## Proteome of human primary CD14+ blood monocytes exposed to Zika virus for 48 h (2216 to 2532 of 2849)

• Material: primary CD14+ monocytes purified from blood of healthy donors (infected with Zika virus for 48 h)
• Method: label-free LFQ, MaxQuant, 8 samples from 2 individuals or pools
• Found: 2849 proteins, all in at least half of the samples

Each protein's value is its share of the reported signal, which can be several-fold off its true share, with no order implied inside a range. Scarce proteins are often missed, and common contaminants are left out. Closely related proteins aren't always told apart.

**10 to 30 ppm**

| symbol | description |
| --- | --- |
| AAK1 | AP2-associated protein kinase 1 |
| ABRACL | Costars family protein ABRACL |
| ACAD8 | Isobutyryl-CoA dehydrogenase, mitochondrial |
| ACTR10 | Actin-related protein 10 |
| ADD3 | Gamma-adducin |
| ADPRS | ADP-ribosylhydrolase ARH3 |
| AGA | N(4)-(beta-N-acetylglucosaminyl)-L-asparaginase |
| AK9 | Adenylate kinase 9 |
| AKT2 | RAC-beta serine/threonine-protein kinase |
| ANTXR2 | Anthrax toxin receptor 2 |
| APOE | Apolipoprotein E |
| ARHGEF10L | Rho guanine nucleotide exchange factor 10-like protein |
| ARMH3 | Armadillo-like helical domain-containing protein 3 |
| ASCC3 | Activating signal cointegrator 1 complex subunit 3 |
| ASPH | Aspartyl/asparaginyl beta-hydroxylase |
| ATG4B | Cysteine protease ATG4B |
| ATP2B1 | Plasma membrane calcium-transporting ATPase 1 |
| BCAS2 | Pre-mRNA-splicing factor SPF27 |
| BCKDHA | 2-oxoisovalerate dehydrogenase subunit alpha, mitochondrial |
| BCS1L | Mitochondrial chaperone BCS1 |
| BUD31 | Protein BUD31 homolog |
| C11orf54 | Ester hydrolase C11orf54 |
| CALU | Calumenin |
| CAMK1 | Calcium/calmodulin-dependent protein kinase type 1 |
| CARD9 | Caspase recruitment domain-containing protein 9 |
| CCNY | Cyclin-Y |
| CCZ1/CCZ1B | Vacuolar fusion protein CCZ1 homolog |
| CDC5L | Cell division cycle 5-like protein |
| CFAP20 | Cilia- and flagella-associated protein 20 |
| CHMP3 | Charged multivesicular body protein 3 |
| CIAO2A | Cytosolic iron-sulfur assembly component 2A |
| CLASP2 | CLIP-associating protein 2 |
| CLEC5A | C-type lectin domain family 5 member A |
| CLPTM1L | Lipid scramblase CLPTM1L |
| CMAS | N-acylneuraminate cytidylyltransferase |
| COPS7A | COP9 signalosome complex subunit 7a |
| COPS7B | COP9 signalosome complex subunit 7b |
| COQ9 | Ubiquinone biosynthesis protein COQ9, mitochondrial |
| COX7A2L | Cytochrome c oxidase subunit 7A2-like, mitochondrial |
| COX7C | Cytochrome c oxidase subunit 7C, mitochondrial |
| CPSF1 | Cleavage and polyadenylation specificity factor subunit 1 |
| CPSF3 | Cleavage and polyadenylation specificity factor subunit 3 |
| CRTAP | Cartilage-associated protein |
| CRYZ | Quinone oxidoreductase |
| CSTF3 | Cleavage stimulation factor subunit 3 |
| CTBS | Di-N-acetylchitobiase |
| CUTA | Protein CutA |
| CYB561D2 | Transmembrane reductase CYB561D2 |
| DBR1 | Lariat debranching enzyme |
| DDX24 | ATP-dependent RNA helicase DDX24 |
| DDX42 | ATP-dependent RNA helicase DDX42 |
| DNAJC7 | DnaJ homolog subfamily C member 7 |
| DPY19L1 | Protein C-mannosyl-transferase DPY19L1 |
| DRAP1 | Dr1-associated corepressor |
| DSTN | Destrin |
| DUT | Deoxyuridine 5'-triphosphate nucleotidohydrolase, mitochondrial |
| EFL1 | Elongation factor-like GTPase 1 |
| EFR3A | Protein EFR3 homolog A |
| EIF1/EIF1B | Eukaryotic translation initiation factor 1 |
| EIF2B3 | Translation initiation factor eIF2B subunit gamma |
| ELMOD2 | ELMO domain-containing protein 2 |
| EML4 | Echinoderm microtubule-associated protein-like 4 |
| ERMP1 | Endoplasmic reticulum metallopeptidase 1 |
| EXOC3 | Exocyst complex component 3 |
| FAHD1 | Oxaloacetate tautomerase FAHD1, mitochondrial |
| FAM91A1 | Protein FAM91A1 |
| FYN | Tyrosine-protein kinase Fyn |
| GALNT1 | Polypeptide N-acetylgalactosaminyltransferase 1 |
| GATD1 | Glutamine amidotransferase-like class 1 domain-containing protein 1 |
| GDAP2 | Ganglioside-induced differentiation-associated protein 2 |
| GHDC | GH3 domain-containing protein |
| GMPPB | Mannose-1-phosphate guanylyltransferase catalytic subunit beta |
| GMPR2 | GMP reductase 2 |
| GNL1 | Guanine nucleotide-binding protein-like 1 |
| GPAA1 | GPI-anchor transamidase component GPAA1 |
| GPAT3 | Glycerol-3-phosphate acyltransferase 3 |
| GUK1 | Guanylate kinase |
| HACD2 | Very-long-chain (3R)-3-hydroxyacyl-CoA dehydratase 2 |
| HBS1L | HBS1-like protein |
| HEATR5A | HEAT repeat-containing protein 5A |
| HEATR5B | HEAT repeat-containing protein 5B |
| HERC4 | Probable E3 ubiquitin-protein ligase HERC4 |
| HGH1 | Protein HGH1 homolog |
| HLA-DMA | HLA class II histocompatibility antigen, DM alpha chain |
| HS1BP3 | HCLS1-binding protein 3 |
| HSDL1 | Inactive hydroxysteroid dehydrogenase-like protein 1 |
| HSPA14 | Heat shock 70 kDa protein 14 |
| IAH1 | Isoamyl acetate-hydrolyzing esterase 1 homolog |
| IBA57 | Iron-sulfur cluster assembly factor IBA57, mitochondrial |
| ICAM3 | Intercellular adhesion molecule 3 |
| IER3IP1 | Immediate early response 3-interacting protein 1 |
| IFI35 | Interferon-induced 35 kDa protein |
| IFIT2 | Interferon-induced protein with tetratricopeptide repeats 2 |
| IFIT5 | Interferon-induced protein with tetratricopeptide repeats 5 |
| IGHG1/IGHG4/IGHG3 | Immunoglobulin gamma-1 heavy chain |
| IK | Protein Red |
| INTS11 | Integrator complex subunit 11 |
| IRAK4 | Interleukin-1 receptor-associated kinase 4 |
| ITPR1 | Inositol 1,4,5-trisphosphate-gated calcium channel ITPR1 |
| ITPR2 | Inositol 1,4,5-trisphosphate-gated calcium channel ITPR2 |
| KDSR | 3-ketodihydrosphingosine reductase |
| KIAA0930 | Uncharacterized protein KIAA0930 |
| KIF2A | Kinesin-like protein KIF2A |
| KPNA3 | Importin subunit alpha-4 |
| LAMTOR2 | Ragulator complex protein LAMTOR2 |
| LEMD2 | LEM domain-containing protein 2 |
| LSM6 | U6 snRNA-associated Sm-like protein LSm6 |
| LSM8 | U6 snRNA-associated Sm-like protein LSm8 |
| LUC7L3 | Luc7-like protein 3 |
| MAP2K4 | Dual specificity mitogen-activated protein kinase kinase 4 |
| MAP2K6 | Dual specificity mitogen-activated protein kinase kinase 6 |
| MAP4K4/MINK1/TNIK | Mitogen-activated protein kinase kinase kinase kinase 4 |
| MAU2 | MAU2 chromatid cohesion factor homolog |
| MAVS | Mitochondrial antiviral-signaling protein |
| MCM2 | DNA replication licensing factor MCM2 |
| MEMO1 | Protein MEMO1 |
| METAP1 | Methionine aminopeptidase 1 |
| METTL9 | Protein-L-histidine N-pros-methyltransferase |
| MFN2 | Mitofusin-2 |
| MMGT1 | ER membrane protein complex subunit 5 |
| MRPL19 | Large ribosomal subunit protein bL19m |
| MRPL21 | Large ribosomal subunit protein bL21m |
| MRPL38 | Large ribosomal subunit protein mL38 |
| MRPL46 | Large ribosomal subunit protein mL46 |
| MRPS17 | Small ribosomal subunit protein uS17m |
| MRPS2 | Small ribosomal subunit protein uS2m |
| MRPS22 | Small ribosomal subunit protein mS22 |
| MRPS23 | Small ribosomal subunit protein mS23 |
| NAA10 | N-alpha-acetyltransferase 10 |
| NADK | NAD kinase |
| NAT1 | Arylamine N-acetyltransferase 1 |
| NCSTN | Nicastrin |
| NDUFA5 | NADH dehydrogenase [ubiquinone] 1 alpha subcomplex subunit 5 |
| NDUFB6 | NADH dehydrogenase [ubiquinone] 1 beta subcomplex subunit 6 |
| NELFCD | Negative elongation factor C/D |
| NHP2 | H/ACA ribonucleoprotein complex subunit 2 |
| NPEPL1 | Probable aminopeptidase NPEPL1 |
| NUDCD2 | NudC domain-containing protein 2 |
| OGFRL1 | Opioid growth factor receptor-like protein 1 |
| PANK4 | 4'-phosphopantetheine phosphatase |
| PARVB | Beta-parvin |
| PBDC1 | Protein PBDC1 |
| PDK3 | [Pyruvate dehydrogenase (acetyl-transferring)] kinase isozyme 3, mitochondrial |
| PFKFB3 | 6-phosphofructo-2-kinase/fructose-2,6-bisphosphatase 3 |
| PIK3C3 | Phosphatidylinositol 3-kinase catalytic subunit type 3 |
| PIN1 | Peptidyl-prolyl cis-trans isomerase NIMA-interacting 1 |
| PIP4P1 | Type 1 phosphatidylinositol 4,5-bisphosphate 4-phosphatase |
| PLA2G7 | Platelet-activating factor acetylhydrolase |
| PMM2/PMM1 | Phosphomannomutase 2 |
| PON2 | Serum paraoxonase/arylesterase 2 |
| PPID | Peptidyl-prolyl cis-trans isomerase D |
| PPIH | Peptidyl-prolyl cis-trans isomerase H |
| PPP4R3A | Serine/threonine-protein phosphatase 4 regulatory subunit 3A |
| PPP5C | Serine/threonine-protein phosphatase 5 |
| PPP6R3 | Serine/threonine-protein phosphatase 6 regulatory subunit 3 |
| PRKAA1 | 5'-AMP-activated protein kinase catalytic subunit alpha-1 |
| PRKACB | cAMP-dependent protein kinase catalytic subunit beta |
| PRSS57 | Serine protease 57 |
| PSME3 | Proteasome activator complex subunit 3 |
| PSTPIP2 | Proline-serine-threonine phosphatase-interacting protein 2 |
| PTEN | Phosphatidylinositol 3,4,5-trisphosphate 3-phosphatase and dual-specificity protein phosphatase PTEN |
| PTRH2 | Peptidyl-tRNA hydrolase 2, mitochondrial |
| RAB20 | Ras-related protein Rab-20 |
| RAB34 | Ras-related protein Rab-34 |
| RAB43 | Ras-related protein Rab-43 |
| RAD21/RAD21L1 | Double-strand-break repair protein rad21 homolog |
| RAP2B/RAP2A | Ras-related protein Rap-2b |
| RASA2 | Ras GTPase-activating protein 2 |
| RASAL3 | RAS protein activator like-3 |
| RASGRP4 | RAS guanyl-releasing protein 4 |
| RBBP5 | Retinoblastoma-binding protein 5 |
| RBM4/RBM4B | RNA-binding protein 4 |
| RBPJ | Recombining binding protein suppressor of hairless |
| RFT1 | Man(5)GlcNAc(2)-PP-dolichol translocation protein RFT1 |
| RNASEH2C | Ribonuclease H2 subunit C |
| RNPS1 | RNA-binding protein with serine-rich domain 1 |
| RPL36 | Large ribosomal subunit protein eL36 |
| RPL38 | Large ribosomal subunit protein eL38 |
| RPS6KA4/RPS6KA5 | Ribosomal protein S6 kinase alpha-4 |
| RPTOR | Regulatory-associated protein of mTOR |
| RXRA/RXRG/RXRB | Retinoic acid receptor RXR-alpha |
| SAR1B | Small COPII coat GTPase SAR1B |
| SCAMP3 | Secretory carrier-associated membrane protein 3 |
| SDR39U1 | Epimerase family protein SDR39U1 |
| SERPINE1 | Plasminogen activator inhibitor 1 |
| SF3B6 | Splicing factor 3B subunit 6 |
| SH3GL1/SH3GL2 | Endophilin-A2 |
| SIGLEC7 | Sialic acid-binding Ig-like lectin 7 |
| SIN3A | Paired amphipathic helix protein Sin3a |
| SIPA1 | Signal-induced proliferation-associated protein 1 |
| SLC12A9 | Solute carrier family 12 member 9 |
| SLC15A3 | Solute carrier family 15 member 3 |
| SLC27A4 | Long-chain fatty acid transport protein 4 |
| SLC2A6 | Solute carrier family 2, facilitated glucose transporter member 6 |
| SLC67A1 | Solute carrier family 67 member A1 |
| SLC7A5/SLC7A7/SLC7A6 | Large neutral amino acids transporter small subunit 1 |
| SNAP23 | Synaptosomal-associated protein 23 |
| SNF8 | Vacuolar-sorting protein SNF8 |
| SNW1 | SNW domain-containing protein 1 |
| SNX12 | Sorting nexin-12 |
| SNX17 | Sorting nexin-17 |
| SPART | Spartin |
| SRP9 | Signal recognition particle 9 kDa protein |
| ST3GAL1 | CMP-N-acetylneuraminate-beta-galactosamide-alpha-2,3-sialyltransferase 1 |
| STK24 | Serine/threonine-protein kinase 24 |
| STK38 | Serine/threonine-protein kinase 38 |
| SYNGR1 | Synaptogyrin-1 |
| TBC1D1 | TBC1 domain family member 1 |
| TBCA | Tubulin-specific chaperone A |
| TBCD | Tubulin-specific chaperone D |
| TFG | Protein TFG |
| THOC1 | THO complex subunit 1 |
| THOC5 | THO complex subunit 5 |
| THOC6 | THO complex subunit 6 |
| TMEM160 | Transmembrane protein 160 |
| TRABD | TraB domain-containing protein |
| TRAPPC12 | Trafficking protein particle complex subunit 12 |
| TRAPPC13 | Trafficking protein particle complex subunit 13 |
| TRAPPC8 | Trafficking protein particle complex subunit 8 |
| TSFM | Elongation factor Ts, mitochondrial |
| TUBGCP3 | Gamma-tubulin complex component 3 |
| WDR77 | Methylosome protein WDR77 |
| WDR91 | WD repeat-containing protein 91 |
| YTHDC1 | YTH domain-containing protein 1 |

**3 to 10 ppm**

| gene name | protein |
| --- | --- |
| ABCF3 | ATP-binding cassette sub-family F member 3 |
| AGPAT3 | 1-acyl-sn-glycerol-3-phosphate acyltransferase gamma |
| AIF1 | Allograft inflammatory factor 1 |
| ALG2 | Alpha-1,3/1,6-mannosyltransferase ALG2 |
| AP1S2/AP1S1 | AP-1 complex subunit sigma-2 |
| APOOL | MICOS complex subunit MIC27 |
| ARFGAP1 | ADP-ribosylation factor GTPase-activating protein 1 |
| ARFGEF1 | Brefeldin A-inhibited guanine nucleotide-exchange protein 1 |
| ASH2L | Set1/Ash2 histone methyltransferase complex subunit ASH2 |
| C8orf82 | UPF0598 protein C8orf82 |
| CCR1 | C-C chemokine receptor type 1 |
| CDK5 | Cyclin-dependent kinase 5 |
| CENPF | Centromere protein F |
| CLPB | Mitochondrial disaggregase |
| CLPP | ATP-dependent Clp protease proteolytic subunit, mitochondrial |
| CMPK2 | UMP-CMP kinase 2, mitochondrial |
| CRYZL1 | Quinone oxidoreductase-like protein 1 |
| CYTH1/CYTH4/CYTH2/… | Cytohesin-1 |
| DHODH | Dihydroorotate dehydrogenase (quinone), mitochondrial |
| EIF2B2 | Translation initiation factor eIF2B subunit beta |
| EML3 | Echinoderm microtubule-associated protein-like 3 |
| ERLEC1 | Endoplasmic reticulum lectin 1 |
| EXOC1 | Exocyst complex component 1 |
| G3BP2 | Ras GTPase-activating protein-binding protein 2 |
| GALM | Galactose mutarotase |
| GET4 | Golgi to ER traffic protein 4 homolog |
| GGPS1 | Geranylgeranyl pyrophosphate synthase |
| GIMAP5 | GTPase IMAP family member 5 |
| GIMAP7 | GTPase IMAP family member 7 |
| GK2 | Glycerol kinase 2 |
| GLA | Alpha-galactosidase A |
| HACD4 | Very-long-chain (3R)-3-hydroxyacyl-CoA dehydratase 4 |
| IRF3 | Interferon regulatory factor 3 |
| IVNS1ABP | Influenza virus NS1A-binding protein |
| KPNA1 | Importin subunit alpha-5 |
| LANCL2 | LanC-like protein 2 |
| LIPA | Lysosomal acid lipase/cholesteryl ester hydrolase |
| LTN1 | E3 ubiquitin-protein ligase listerin |
| MAP3K20 | Mitogen-activated protein kinase kinase kinase 20 |
| MCM4 | DNA replication licensing factor MCM4 |
| MDN1 | Midasin |
| MECP2 | Methyl-CpG-binding protein 2 |
| MLYCD | Malonyl-CoA decarboxylase, mitochondrial |
| MRPL39 | Large ribosomal subunit protein mL39 |
| MRPL4 | Large ribosomal subunit protein uL4m |
| MTOR | Serine/threonine-protein kinase mTOR |
| MYD88 | Myeloid differentiation primary response protein MyD88 |
| NT5C | 5'(3')-deoxyribonucleotidase, cytosolic type |
| OGA | Protein O-GlcNAcase |
| OGT | UDP-N-acetylglucosamine--peptide N-acetylglucosaminyltransferase 110 kDa subunit |
| ORMDL3/ORMDL1/ORMDL2 | ORM1-like protein 3 |
| PAK1 | Serine/threonine-protein kinase PAK 1 |
| PARP14 | Protein mono-ADP-ribosyltransferase PARP14 |
| PATL1 | Protein PAT1 homolog 1 |
| PAXBP1 | PAX3- and PAX7-binding protein 1 |
| PCID2 | PCI domain-containing protein 2 |
| PCTP | Phosphatidylcholine transfer protein |
| PEF1 | Peflin |
| PGGT1B | Geranylgeranyl transferase type-1 subunit beta |
| PGRMC1 | Membrane-associated progesterone receptor component 1 |
| PMVK | Phosphomevalonate kinase |
| POGLUT3 | Protein O-glucosyltransferase 3 |
| POLDIP3 | Polymerase delta-interacting protein 3 |
| PPP4R1 | Serine/threonine-protein phosphatase 4 regulatory subunit 1 |
| RAB22A | Ras-related protein Rab-22A |
| RAB3GAP1 | Rab3 GTPase-activating protein catalytic subunit |
| RAB44 | Ras-related protein Rab-44 |
| RALGAPB | Ral GTPase-activating protein subunit beta |
| RASSF5 | Ras association domain-containing protein 5 |
| RGS14 | Regulator of G-protein signaling 14 |
| S100A12 | Protein S100-A12 |
| SCAMP1 | Secretory carrier-associated membrane protein 1 |
| SDF2 | Stromal cell-derived factor 2 |
| SDSL | Serine dehydratase-like |
| SLC25A40 | Mitochondrial glutathione transporter SLC25A40 |
| SNX9 | Sorting nexin-9 |
| SP100 | Nuclear autoantigen Sp-100 |
| SPRYD4 | SPRY domain-containing protein 4 |
| STRIP2/STRIP1 | Striatin-interacting protein 2 |
| SYNE1 | Nesprin-1 |
| TBC1D13 | TBC1 domain family member 13 |
| TBC1D5 | TBC1 domain family member 5 |
| TCEA1/TCEA2 | Transcription elongation factor A protein 1 |
| TDRD7 | Tudor domain-containing protein 7 |
| TFCP2 | Alpha-globin transcription factor CP2 |
| TMBIM6 | Bax inhibitor 1 |
| TMEM120A | Transmembrane protein 120A |
| TMEM30A | Cell cycle control protein 50A |
| TOMM40L | Mitochondrial import receptor subunit TOM40B |
| TRNT1 | CCA tRNA nucleotidyltransferase 1, mitochondrial |
| TSG101 | Tumor susceptibility gene 101 protein |
| UBXN4 | UBX domain-containing protein 4 |
| VCPIP1 | Deubiquitinating protein VCPIP1 |